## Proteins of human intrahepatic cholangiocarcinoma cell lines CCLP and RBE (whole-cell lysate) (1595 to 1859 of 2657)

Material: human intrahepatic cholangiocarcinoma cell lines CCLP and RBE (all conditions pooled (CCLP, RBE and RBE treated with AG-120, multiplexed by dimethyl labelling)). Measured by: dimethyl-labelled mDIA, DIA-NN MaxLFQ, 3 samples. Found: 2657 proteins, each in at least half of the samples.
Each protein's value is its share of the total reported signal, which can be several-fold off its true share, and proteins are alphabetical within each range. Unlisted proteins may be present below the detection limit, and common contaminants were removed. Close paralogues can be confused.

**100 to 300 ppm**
Short-chain specific acyl-CoA dehydrogenase, mitochondrial (ACADS) [P16219]; Copper transport protein ATOX1 (ATOX1) [O00244]; Endoplasmic reticulum transmembrane helix translocase (ATP13A1) [Q9HD20]; Ataxin-7-like protein 3B (ATXN7L3B) [Q96GX2]; 3'(2'),5'-bisphosphate nucleotidase 1 (BPNT1) [O95861]; Threonylcarbamoyladenosine tRNA methylthiotransferase (CDKAL1) [Q5VV42]; Carnitine O-acetyltransferase (CRAT) [P43155]; Cold shock domain-containing protein E1 (CSDE1) [O75534]; Cullin-4B (CUL4B) [Q13620]; Cytochrome c (CYCS) [P99999]; Dihydrolipoyllysine-residue acetyltransferase component of pyruvate dehydrogenase complex, mitochondrial (DLAT) [P10515]; Dipeptidyl peptidase 9 (DPP9) [Q86TI2]; Cytoplasmic dynein 1 light intermediate chain 1 (DYNC1LI1) [Q9Y6G9]; Eukaryotic translation initiation factor 3 subunit M (EIF3M) [Q7L2H7]; Eukaryotic translation initiation factor 4 gamma 3 (EIF4G3) [O43432]; Exocyst complex component 1 (EXOC1) [Q9NV70]; H/ACA ribonucleoprotein complex subunit 1 (GAR1) [Q9NY12]; Phospholipid hydroperoxide glutathione peroxidase GPX4 (GPX4) [P36969]; 3-hydroxyisobutyryl-CoA hydrolase, mitochondrial (HIBCH) [Q6NVY1]; Importin subunit alpha-7 (KPNA6) [O60684]; Leucyl-cystinyl aminopeptidase (LNPEP) [Q9UIQ6]; MAP7 domain-containing protein 1 (MAP7D1) [Q3KQU3].
MTOR-associated protein MEAK7 (MEAK7) [Q6P9B6]; mRNA turnover protein 4 homolog (MRTO4) [Q9UKD2]; MYG1 exonuclease (MYG1) [Q9HB07]; Acyl carrier protein, mitochondrial (NDUFAB1) [O14561]; Neuroguidin (NGDN) [Q8NEJ9]; 60S ribosomal export protein NMD3 (NMD3) [Q96D46]; Prolyl 4-hydroxylase subunit alpha-1 (P4HA1) [P13674]; Prolyl 4-hydroxylase subunit alpha-2 (P4HA2) [O15460]; Propionyl-CoA carboxylase alpha chain, mitochondrial (PCCA) [P05165]; Protein phosphatase methylesterase 1 (PPME1) [Q9Y570]; Protein PRRC2C (PRRC2C) [Q9Y520]; Ras-related protein Rab-4A (RAB4A) [P20338]; Ras-related protein Rab-5A (RAB5A) [P20339]; Splicing factor 45 (RBM17) [Q96I25]; Ribosomal RNA processing protein 1 homolog A (RRP1) [P56182]; SUMO-activating enzyme subunit 1 (SAE1) [Q9UBE0]; Ribosome maturation protein SBDS (SBDS) [Q9Y3A5]; Tricarboxylate transport protein, mitochondrial (SLC25A1) [P53007]; Adenosine 3'-phospho 5'-phosphosulfate transporter 1 (SLC35B2) [Q8TB61]; Serine palmitoyltransferase 2 (SPTLC2) [O15270]; Serine/arginine-rich splicing factor 10 (SRSF10) [O75494]; Double-stranded RNA-binding protein Staufen homolog 1 (STAU1) [O95793].
Serine/threonine-protein kinase 24 (STK24) [Q9Y6E0]; Tight junction protein 1 (TJP1) [Q07157]; DNA topoisomerase 2-beta (TOP2B) [Q02880]; Torsin-1A-interacting protein 2 (TOR1AIP2) [Q8NFQ8]; Tripeptidyl-peptidase 1 (TPP1) [O14773]; Pre-rRNA-processing protein TSR1 homolog (TSR1) [Q2NL82]; Ubiquitin-like modifier-activating enzyme 6 (UBA6) [A0AVT1]; Utrophin (UTRN) [P46939].

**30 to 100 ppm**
Acetyl-CoA carboxylase 1 (ACACA) [Q13085]; Short/branched chain specific acyl-CoA dehydrogenase, mitochondrial (ACADSB) [P45954]; Cytoplasmic aconitate hydratase (ACO1) [P21399]; Acyl-coenzyme A thioesterase 9, mitochondrial (ACOT9) [Q9Y305]; Actin-like protein 6A (ACTL6A) [O96019]; Alpha-adducin (ADD1) [P35611]; 5-aminolevulinate synthase, non-specific, mitochondrial (ALAS1) [P13196]; Delta-1-pyrroline-5-carboxylate synthase (ALDH18A1) [P54886]; AP-1 complex subunit gamma-1 (AP1G1) [O43747]; AP-3 complex subunit sigma-1 (AP3S1) [Q92572]; Arfaptin-1 (ARFIP1) [P53367]; Arginine and glutamate-rich protein 1 (ARGLU1) [Q9NWB6]; Rho GTPase-activating protein 17 (ARHGAP17) [Q68EM7]; ADP-ribosylation factor-like protein 3 (ARL3) [P36405]; PRA1 family protein 3 (ARL6IP5) [O75915]; ATPase family AAA domain-containing protein 3B (ATAD3B) [Q5T9A4]; BRISC and BRCA1-A complex member 2 (BABAM2) [Q9NXR7]; BPTF-associated chromatin complex component 1 (BACC1) [Q8IXM2]; UPF0696 protein C11orf68 (C11orf68) [Q9H3H3]; Cell division cycle and apoptosis regulator protein 1 (CCAR1) [Q8IX12]; Chromodomain-helicase-DNA-binding protein 4 (CHD4) [Q14839]; Calcium homeostasis endoplasmic reticulum protein (CHERP) [Q8IWX8]; Cytochrome c oxidase assembly factor 6 homolog (COA6) [Q5JTJ3]; Bifunctional coenzyme A synthase (COASY) [Q13057].
Coatomer subunit epsilon (COPE) [O14579]; COP9 signalosome complex subunit 7a (COPS7A) [Q9UBW8]; COP9 signalosome complex subunit 8 (COPS8) [Q99627]; Carboxypeptidase D (CPD) [O75976]; Copine-3 (CPNE3) [O75131]; Oxygen-dependent coproporphyrinogen-III oxidase, mitochondrial (CPOX) [P36551]; Casein kinase II subunit alpha (CSNK2A1/CSNK2A3) [P68400]; Cleavage stimulation factor subunit 2 (CSTF2) [P33240]; Cleavage stimulation factor subunit 3 (CSTF3) [Q12996]; ATP-dependent RNA helicase DDX39A (DDX39A) [O00148]; ATP-dependent RNA helicase DDX54 (DDX54) [Q8TDD1]; Dehydrogenase/reductase SDR family member 7 (DHRS7) [Q9Y394]; Protein diaphanous homolog 1 (DIAPH1) [O60610]; DnaJ homolog subfamily C member 13 (DNAJC13) [O75165]; DnaJ homolog subfamily C member 7 (DNAJC7) [Q99615]; Dynamin-1 (DNM1) [Q05193]; Dynein light chain 1, cytoplasmic (DYNLL1) [P63167]; Proteasome adapter and scaffold protein ECM29 (ECPAS) [Q5VYK3]; Epidermal growth factor receptor (EGFR) [P00533]; EH domain-binding protein 1-like protein 1 (EHBP1L1) [Q8N3D4]; Eukaryotic translation initiation factor 1b (EIF1B/EIF1) [O60739]; EARP and GARP complex-interacting protein 1 (EIPR1) [Q53HC9]; Enolase-phosphatase E1 (ENOPH1) [Q9UHY7]; Transcription and mRNA export factor ENY2 (ENY2) [Q9NPA8].
Extended synaptotagmin-2 (ESYT2) [A0FGR8]; Persulfide dioxygenase ETHE1, mitochondrial (ETHE1) [O95571]; Exocyst complex component 3 (EXOC3) [O60645]; Exosome complex component RRP43 (EXOSC8) [Q96B26]; Peptidyl-prolyl cis-trans isomerase FKBP9 (FKBP9) [O95302]; FLYWCH family member 2 (FLYWCH2) [Q96CP2]; Protein farnesyltransferase/geranylgeranyltransferase type-1 subunit alpha (FNTA) [P49354]; UDP-glucose 4-epimerase (GALE) [Q14376]; Transcriptional repressor p66-alpha (GATAD2A) [Q86YP4]; ATPase GET3 (GET3) [O43681]; Elongation factor G, mitochondrial (GFM1) [Q96RP9]; GRB10-interacting GYF protein 2 (GIGYF2) [Q6Y7W6]; Glia maturation factor beta (GMFB) [P60983]; Mannose-1-phosphate guanylyltransferase catalytic subunit beta (GMPPB) [Q9Y5P6]; Golgin subfamily A member 2 (GOLGA2) [Q08379]; Glutathione peroxidase 1 (GPX1) [P07203]; GRIP1-associated protein 1 (GRIPAP1) [Q4V328]; Eukaryotic peptide chain release factor GTP-binding subunit ERF3A (GSPT1) [P15170]; General transcription factor IIF subunit 1 (GTF2F1) [P35269]; GTP-binding protein 1 (GTPBP1) [O00178]; 2-hydroxyacyl-CoA lyase 1 (HACL1) [Q9UJ83]; Histone acetyltransferase type B catalytic subunit (HAT1) [O14929]; HEAT repeat-containing protein 1 (HEATR1) [Q9H583]; Beta-hexosaminidase subunit beta (HEXB) [P07686].
Signal peptide peptidase (HM13) [Q8TCT9]; Heterogeneous nuclear ribonucleoprotein H2 (HNRNPH2) [P55795]; Heterogeneous nuclear ribonucleoprotein L-like (HNRNPLL) [Q8WVV9]; Interferon regulatory factor 2-binding protein 2 (IRF2BP2) [Q7Z5L9]; Immunity-related GTPase family Q protein (IRGQ) [Q8WZA9]; Insulin receptor substrate 2 (IRS2) [Q9Y4H2]; Kinectin (KTN1) [Q86UP2]; Galectin-3 (LGALS3) [P17931]; Lon protease homolog 2, peroxisomal (LONP2) [Q86WA8]; Lysophosphatidylcholine acyltransferase 1 (LPCAT1) [Q8NF37]; Luc7-like protein 3 (LUC7L3) [O95232]; Cell growth-regulating nucleolar protein (LYAR) [Q9NX58]; Cation-dependent mannose-6-phosphate receptor (M6PR) [P20645]; Microtubule-associated protein 2 (MAP2) [P11137]; Mitogen-activated protein kinase 3 (MAPK3) [P27361]; E3 ubiquitin-protein ligase MARCHF5 (MARCHF5) [Q9NX47]; Methylated-DNA--protein-cysteine methyltransferase (MGMT) [P16455]; Glutathione S-transferase 3, mitochondrial (MGST3) [O14880]; Protein MON2 homolog (MON2) [Q7Z3U7]; Helicase MOV-10 (MOV10) [Q9HCE1]; 3-mercaptopyruvate sulfurtransferase (MPST) [P25325]; Double-strand break repair protein MRE11 (MRE11) [P49959]; Small ribosomal subunit protein uS15m (MRPS15) [P82914]; Small ribosomal subunit protein uS7m (MRPS7) [Q9Y2R9].
Metaxin-1 (MTX1) [Q13505]; Myelin expression factor 2 (MYEF2) [Q9P2K5]; Unconventional myosin-VI (MYO6) [Q9UM54]; N-alpha-acetyltransferase 10 (NAA10) [P41227]; N-alpha-acetyltransferase 50 (NAA50) [Q9GZZ1]; Alpha-N-acetylgalactosaminidase (NAGA) [P17050]; N-acetyl-D-glucosamine kinase (NAGK) [Q9UJ70]; Nuclear cap-binding protein subunit 2 (NCBP2) [P52298]; Nck-associated protein 1 (NCKAP1) [Q9Y2A7]; BOS complex subunit NCLN (NCLN) [Q969V3]; Protein NDRG1 (NDRG1) [Q92597]; Serine/threonine-protein kinase Nek9 (NEK9) [Q8TD19]; NFU1 iron-sulfur cluster scaffold homolog, mitochondrial (NFU1) [Q9UMS0]; NHL repeat-containing protein 2 (NHLRC2) [Q8NBF2]; Nipped-B-like protein (NIPBL) [Q6KC79]; Glycylpeptide N-tetradecanoyltransferase 2 (NMT2) [O60551]; Nucleolar protein 16 (NOP16) [Q9Y3C1]; 28S rRNA (cytosine-C(5))-methyltransferase (NSUN5) [Q96P11]; NudC domain-containing protein 2 (NUDCD2) [Q8WVJ2]; Nuclear pore complex protein Nup133 (NUP133) [Q8WUM0]; Nuclear pore complex protein Nup205 (NUP205) [Q92621]; Nucleoporin NUP35 (NUP35) [Q8NFH5]; Polyadenylate-binding protein-interacting protein 1 (PAIP1) [Q9H074]; Prenylcysteine oxidase 1 (PCYOX1) [Q9UHG3].
Proline-, glutamic acid- and leucine-rich protein 1 (PELP1) [Q8IZL8]; Peroxisomal biogenesis factor 19 (PEX19) [P40855]; Phosphoacetylglucosamine mutase (PGM3) [O95394]; 14 kDa phosphohistidine phosphatase (PHPT1) [Q9NRX4]; Phosphatidylinositol-binding clathrin assembly protein (PICALM) [Q13492]; Peptidyl-prolyl cis-trans isomerase NIMA-interacting 4 (PIN4) [Q9Y237]; Presequence protease, mitochondrial (PITRM1) [Q5JRX3]; Serine/threonine-protein kinase N2 (PKN2) [Q16513]; 1-phosphatidylinositol 4,5-bisphosphate phosphodiesterase gamma-1 (PLCG1) [P19174]; 5'-3' exonuclease PLD3 (PLD3) [Q8IV08]; Pleckstrin homology domain-containing family A member 5 (PLEKHA5) [Q9HAU0]; Pleckstrin homology domain-containing family A member 6 (PLEKHA6) [Q9Y2H5]; Xaa-Arg dipeptidase (PM20D2) [Q8IYS1]; Polymerase delta-interacting protein 3 (POLDIP3) [Q9BY77]; DNA-directed RNA polymerase I subunit RPA1 (POLR1A) [O95602]; DNA-directed RNA polymerase I subunit RPA2 (POLR1B) [Q9H9Y6]; DNA-directed RNA polymerases I and III subunit RPAC1 (POLR1C) [O15160]; DNA-directed RNA polymerase II subunit RPB2 (POLR2B) [P30876]; DNA-directed RNA polymerases I, II, and III subunit RPABC3 (POLR2H) [P52434]; Protein phosphatase 1B (PPM1B) [O75688]; Neurabin-2 (PPP1R9B) [Q96SB3]; Serine/threonine-protein phosphatase 5 (PPP5C) [P53041]; cAMP-dependent protein kinase type I-alpha regulatory subunit (PRKAR1A) [P10644]; Phosphoserine phosphatase (PSPH) [P78330].
Polypyrimidine tract-binding protein 3 (PTBP3) [O95758]; Small ribosomal subunit protein mS39 (PTCD3) [Q96EY7]; Prostaglandin F2 receptor negative regulator (PTGFRN) [Q9P2B2]; Transcriptional regulator protein Pur-beta (PURB) [Q96QR8]; Ras-related protein Rab-18 (RAB18) [Q9NP72]; Ras-related protein Rab-5B (RAB5B) [P61020]; Double-strand-break repair protein rad21 homolog (RAD21) [O60216]; RNA-binding protein 12B (RBM12B) [Q8IXT5]; RNA-binding protein 15 (RBM15) [Q96T37]; RNA-binding protein 26 (RBM26) [Q5T8P6]; RNA-binding protein 34 (RBM34) [P42696]; Replication factor C subunit 2 (RFC2) [P35250]; Replication factor C subunit 3 (RFC3) [P40938]; Replication protein A 70 kDa DNA-binding subunit (RPA1) [P27694]; Ras-related protein R-Ras (RRAS) [P10301]; RNA 3'-terminal phosphate cyclase (RTCA) [O00442]; Sec1 family domain-containing protein 1 (SCFD1) [Q8WVM8]; Protein scribble homolog (SCRIB) [Q14160]; Protein transport protein Sec31A (SEC31A) [O94979]; 14-3-3 protein sigma (SFN) [P31947]; Serine hydroxymethyltransferase, cytosolic (SHMT1) [P34896]; ADP/ATP translocase 1 (SLC25A4) [P12235]; Long-chain fatty acid transport protein 1 (SLC27A1) [Q6PCB7]; STE20-like serine/threonine-protein kinase (SLK) [Q9H2G2].
Structural maintenance of chromosomes protein 1A (SMC1A) [Q14683]; Structural maintenance of chromosomes flexible hinge domain-containing protein 1 (SMCHD1) [A6NHR9]; U5 small nuclear ribonucleoprotein 40 kDa protein (SNRNP40) [Q96DI7]; Sorting nexin-5 (SNX5) [Q9Y5X3]; Sorting nexin-9 (SNX9) [Q9Y5X1]; Protein SON (SON) [P18583]; SPATS2-like protein (SPATS2L) [Q9NUQ6]; SRSF protein kinase 1 (SRPK1) [Q96SB4]; Serine/threonine-protein kinase 26 (STK26) [Q9P289]; ATP-dependent RNA helicase SUPV3L1, mitochondrial (SUPV3L1) [Q8IYB8]; Surfeit locus protein 6 (SURF6) [O75683]; TBC1 domain family member 4 (TBC1D4) [O60343]; Transcription elongation regulator 1 (TCERG1) [O14776]; Methylcytosine dioxygenase TET2 (TET2) [Q6N021]; Testis-expressed protein 10 (TEX10) [Q9NXF1]; Thimet oligopeptidase (THOP1) [P52888]; Calcium load-activated calcium channel (TMCO1) [Q9UM00]; Transmembrane protein 214 (TMEM214) [Q6NUQ4]; Thiol S-methyltransferase TMT1A (TMT1A) [Q9H8H3]; Protein disulfide-isomerase TMX3 (TMX3) [Q96JJ7]; Toll-interacting protein (TOLLIP) [Q9H0E2]; TOM1-like protein 1 (TOM1L1) [O75674]; TP53-binding protein 1 (TP53BP1) [Q12888]; Tripeptidyl-peptidase 2 (TPP2) [P29144].
Thiosulfate sulfurtransferase (TST) [Q16762]; Tubulin gamma-1 chain (TUBG1) [P23258]; U2 snRNP-associated SURP motif-containing protein (U2SURP) [O15042]; Ubiquitin-associated and SH3 domain-containing protein B (UBASH3B) [Q8TF42]; Ubiquitin-like protein 4A (UBL4A) [P11441]; Uridine 5'-monophosphate synthase (UMPS) [P11172]; Ubiquinol-cytochrome c reductase complex assembly factor 2 (UQCC2) [Q9BRT2]; Ubiquitin carboxyl-terminal hydrolase 11 (USP11) [P51784]; Ubiquitin carboxyl-terminal hydrolase 39 (USP39) [Q53GS9]; Ubiquitin carboxyl-terminal hydrolase 9X (USP9X) [Q93008]; U3 small nucleolar RNA-associated protein 14 homolog A (UTP14A) [Q9BVJ6]; Intermembrane lipid transfer protein VPS13C (VPS13C) [Q709C8]; Ribosome biogenesis protein WDR12 (WDR12) [Q9GZL7]; Serine/threonine-protein kinase WNK1 (WNK1) [Q9H4A3]; Xaa-Pro aminopeptidase 1 (XPNPEP1) [Q9NQW7]; Xaa-Pro aminopeptidase 3 (XPNPEP3) [Q9NQH7]; Exportin-T (XPOT) [O43592]; 5'-3' exoribonuclease 2 (XRN2) [Q9H0D6]; ATP-dependent zinc metalloprotease YME1L1 (YME1L1) [Q96TA2]; Zinc finger RNA-binding protein (ZFR) [Q96KR1]; Zinc finger protein 428 (ZNF428) [Q96B54].